Title: Mus musculus Armh3 (Armadillo-like helical domain-containing protein 3) [Q6PD19]

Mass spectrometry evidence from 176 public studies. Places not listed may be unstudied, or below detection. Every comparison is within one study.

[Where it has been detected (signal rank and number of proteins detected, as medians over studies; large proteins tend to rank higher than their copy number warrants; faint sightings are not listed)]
  hippocampal CA pyramidal cell layer; #510 of 3800 (1 study)
  MIN6 cells; #1600 of 8300 (1 study)
  mini-oocytes; #1500 of 6000 (1 study)
  immortalized macrophages; #1400 of 4900 (1 study)
  sciatic nerve; #1600 of 6700 (4 studies, 1200 to 2500)
  small intestine; #1700 of 6900 (1 study)
  embryo head; #2500 of 7400 (1 study)
  fibroblasts; #2600 of 7900 (1 study)
  midbrain; #2300 of 5100 (1 study)
  subcutaneous adipose tissue; #3000 of 8700 (1 study)
  mammary tumor cells; #1700 of 2700 (1 study)
  peripheral nerve; #1800 of 2900 (1 study)
  visceral adipose tissue; #3200 of 8700 (1 study)
  ovary; #3000 of 7900 (1 study)
  immortalized bone marrow-derived macrophages; #2300 of 4400 (1 study)
  dorsal root ganglion; #3100 of 7900 (3 studies, 2300 to 3400)
  B cells; #2900 of 7000 (2 studies, 2800 to 3000)
  colon epithelial cells; #3100 of 7700 (1 study)
  cortical cultures (Mus musculus with Human alphaherpesvirus 1); #2300 of 4100 (1 study)
  quadriceps muscle; #2300 of 4000 (1 study)
  dentate gyrus; #2500 of 4700 (1 study)
  B16-F10 cells; #3100 of 7400 (1 study)
  spinal cord neural stem cells; #2700 of 5400 (1 study)
  primary neurons; #3600 of 9200 (1 study)
  iKras PDAC cells; #2700 of 5100 (1 study)
  cortex; #3100 of 6700 (1 study)
  retina; #3100 of 6700 (2 studies, 2300 to 3900)
  kidney; #3100 of 6700 (8 studies, middle half 3000 to 3800)
  pancreas; #3400 of 7900 (1 study)
  lung fibroblasts; #3300 of 7100 (1 study)
  cortical neurons (Mus musculus with West Nile virus); #2700 of 4800 (1 study)
  podocytes; #3400 of 7400 (1 study)
  bEnd.3 cells; #3000 of 5600 (1 study)
  thalamus; #3700 of 8800 (1 study)
  heart left ventricle; #2900 of 5100 (1 study)
  glomeruli; #4000 of 9700 (1 study)
  large intestine; #3500 of 7300 (1 study)
  spermatogonia; #3200 of 5900 (2 studies, 2500 to 3900)
  blood myeloid cells; #3300 of 6000 (1 study)
  round spermatids; #3600 of 7000 (1 study)
  cortical astrocytes; #3500 of 6500 (1 study)
  embryonic stem cells; #3700 of 7200 (5 studies, 2500 to 4700)
  paw skin; #3600 of 6900 (2 studies, 3300 to 4000)
  hippocampus; #3600 of 6700 (8 studies, middle half 2900 to 4300)
  diaphragm; #3400 of 6100 (1 study)
  testis; #3700 of 7200 (3 studies, 3600 to 4900)
  gonadal adipose tissue; #3600 of 6400 (1 study)
  B16 cells; #3300 of 5600 (1 study)
  spinal cord macrophages; #4100 of 8400 (1 study)
  forebrain; #3900 of 7600 (1 study)
  striatum; #3800 of 7200 (4 studies, 2500 to 5000)
  lung neutrophils; #2900 of 4200 (1 study)
  prefrontal cortex; #3400 of 5600 (2 studies, 3100 to 3700)
  brown adipose tissue; #4000 of 7900 (1 study)
  ML-1 cells; #3800 of 7000 (1 study)
  brain; #3800 of 6900 (17 studies, middle half 3000 to 4200)
  preosteoclasts; #3400 of 5600 (1 study)
  spermatocytes; #3900 of 7000 (1 study)
  pancreatic islets; #4300 of 8500 (2 studies, 4200 to 4300)
  cortical neurons; #3500 of 5800 (4 studies, 2800 to 4400)
  neural retina; #3700 of 6200 (2 studies, 2900 to 4500)
  posterior presomitic mesoderm; #4100 of 7400 (1 study)
  somites; #4100 of 7500 (1 study)
  hippocampal neurons; #4100 of 7300 (2 studies, 3700 to 4400)
  liver; #4000 of 7000 (13 studies, middle half 3200 to 5000)
  LM3 cells; #3600 of 5800 (1 study)
  left atrium; #3500 of 5300 (2 studies)
  heart; #3500 of 5300 (2 studies, 3100 to 4000)
  spleen; #3800 of 6000 (2 studies, 3400 to 4200)
  anterior presomitic mesoderm; #4300 of 7500 (1 study)
  embryonic fibroblasts; #4100 of 6900 (8 studies, middle half 4000 to 4400)
  N9 microglia; #3900 of 6300 (1 study)
  hypothalamus; #3900 of 6300 (3 studies, 3600 to 4100)
  intestine; #3900 of 6200 (2 studies, 2700 to 5200)
  microglia; #4200 of 7200 (4 studies, 4000 to 6300)
  nucleus accumbens; #3700 of 5400 (1 study)
  proximal colon; #3900 of 5900 (1 study)
  NSC-34 cells; #4000 of 6300 (1 study)
  epididymal white adipose tissue; #3900 of 5900 (2 studies, 2600 to 5100)
  bone marrow-derived macrophages; #4200 of 7000 (2 studies, 4200 to 4300)
  subcutaneous white adipose tissue; #4000 of 6100 (1 study)
  IMG microglial cells; #4500 of 7700 (2 studies, 4100 to 4800)
  embryonic cerebral cortex; #3700 of 5300 (1 study)
  BV-2 cells; #4300 of 7100 (2 studies, 4100 to 4500)
  peritoneal macrophages; #4200 of 6800 (1 study)
  activated B cells; #4500 of 7800 (2 studies, 4100 to 4900)
  CD8+ T cells; #4500 of 7700 (3 studies, 3900 to 4600)
  NIH-3T3 cells; #4200 of 6800 (1 study)
  cardiac outflow tract; #4100 of 6200 (1 study)
  astrocytes; #4000 of 6100 (1 study)
  distal colon; #4000 of 6000 (1 study)
  AML cells; #3900 of 5600 (1 study)
  lung; #4300 of 7000 (5 studies, 2800 to 5400)
  spinal cord stem cell cultures; #4600 of 7700 (1 study)
  MutuDC cells; #4200 of 6400 (1 study)
  colon; #5100 of 9400 (2 studies, 4800 to 5500)
  CD4+ T cells; #4500 of 7400 (3 studies, 4300 to 5000)
  liver sinusoidal endothelial cells; #4300 of 6500 (1 study)
  cerebral cortex; #4400 of 6800 (5 studies, 4200 to 4500)
  cultured microglia; #4600 of 7000 (1 study)
  bone marrow; #4800 of 7600 (2 studies, 4300 to 5300)
  colon epithelium (Mus musculus with Citrobacter rodentium); #4400 of 6300 (1 study)
  cerebellum; #4600 of 6700 (2 studies, 4500 to 4700)
  cytotoxic T cells; #4500 of 6600 (1 study)
  intestinal epithelial cells; #4900 of 7300 (1 study)
  blood progenitor cells; #5300 of 8300 (1 study)
  stomach; #5100 of 7700 (3 studies, 3400 to 5400)
  hepatoma cells; #5600 of 8600 (1 study)

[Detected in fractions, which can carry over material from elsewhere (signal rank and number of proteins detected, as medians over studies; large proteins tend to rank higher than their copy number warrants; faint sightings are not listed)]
  frontal cortex, synaptosomes; #720 of 3000 (1 study)
  hippocampus, cytosol; #1500 of 7800 (1 study)
  cerebral cortex, synaptosomes; #1700 of 8100 (1 study)
  hippocampus, synaptosomes; #1900 of 8100 (1 study)
  cerebral cortex, cytosol; #1900 of 8200 (1 study)

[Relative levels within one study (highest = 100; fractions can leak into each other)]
  brain 100, heart 93, lung 87, large intestine 65, down to bone marrow 42
  sciatic nerve 100, dorsal spinal cord 95, dorsal root ganglion 40, paw skin 33
  fractions of 4T1 cells: large extracellular vesicles 100, 2800 g pellet 80, blebbisomes 55, small extracellular vesicles 38

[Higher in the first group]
  EpCAM+ colonic epithelial cells sorted from distal colon of C57BL/6 mice | C. rodentium-attached vs non-attached cells, wild-type infection at 6 dpi | 1.3× (n=3)
  immortalized mouse embryonic fibroblasts | Lonp1 siRNA knockdown (48 h) vs non-targeting siRNA | 1.6× (n=3)
  immortalized mouse embryonic fibroblasts | Clpp knockout plus Lonp1 knockdown vs control | 1.5× (n=3)
  immortalized mouse embryonic fibroblasts | Lonp1 siRNA knockdown vs non-targeting siRNA, both in Clpp knockout cells | 1.7× (n=3)
  kidney of adult male C57BL/6 mice | sepsis-associated acute kidney injury vs sepsis without kidney injury, both 24 h after LPS | 1.5× (n=6)

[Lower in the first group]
  primary B cells from mouse lymph nodes | activated vs naive | 3.5× (n=3)
  B cells purified from lymph nodes of adult C57BL/6 mice | anti-CD40 + IL-4 (40 h) vs naive | 1.8× (n=3)
  B cells purified from lymph nodes of adult C57BL/6 mice | anti-IgM (40 h) vs naive | 1.5× (n=3)
  B cells purified from lymph nodes of adult C57BL/6 mice | anti-IgM + anti-CD40 (40 h) vs naive | 1.8× (n=3)
  B cells purified from lymph nodes of adult C57BL/6 mice | anti-IgM + anti-CD40 + IL-4 (40 h) vs naive | 2.7× (n=3)
  B cells purified from lymph nodes of adult C57BL/6 mice | anti-IgM + IL-4 (40 h) vs naive | 2.1× (n=3)
  mouse embryonic fibroblasts and early iPSC colonies during reprogramming with Yamanaka factors | CYLD-deficient vs wild-type, day 4 of reprogramming | 3.5× (n=3)
  mouse E14Tg2a embryonic stem cells | serum/LIF steady state vs 2iL ground state | quantified only in 2iL ground state (n=3)
  mouse E14Tg2a embryonic stem cells | 2iL to serum/LIF for 3 days vs 2iL | quantified only in 2iL ground state (n=3)
  immortalized mouse macrophages (wild type) | LPS (6 h) vs untreated | 4.1× (n=3)
  immortalized mouse macrophages (wild type) | LPS (24 h) vs untreated | 2.5× (n=3)
  immortalized mouse macrophages with CRISPR MARCKS knockout | LPS (6 h) vs untreated, in MARCKS knockout cells | 3.1× (n=3)
  immortalized mouse macrophages with CRISPR MARCKS knockout | LPS (24 h) vs untreated, in MARCKS knockout cells | 2.9× (n=3)
  oocytes isolated from mouse ovaries | postnatal day 15 vs day 10 | 1.8× (n=6)
  conditioned medium of cultured pancreatic cancer cells derived from KPCP mouse tumors | BB94 vs DMSO | 1.5× (n=3)
  sorted male germ cells from mouse testis | early diplotene vs late pachytene spermatocytes | 1.7× (n=3)

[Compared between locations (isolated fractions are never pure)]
  Mus musculus | dorsal spinal cord vs dorsal root ganglia | 2.4× higher (n=6)
  Mus musculus | kidney vs brain | 1.7× lower (n=2)
  Mus musculus | kidney vs brain | 1.4× lower (n=2)
  Mus musculus T-cell blasts | exosomes vs parental cell lysate | 63× higher (n=3)
  Mus musculus T-cell blasts | TIS vs parental cell lysate | 11× higher (n=3)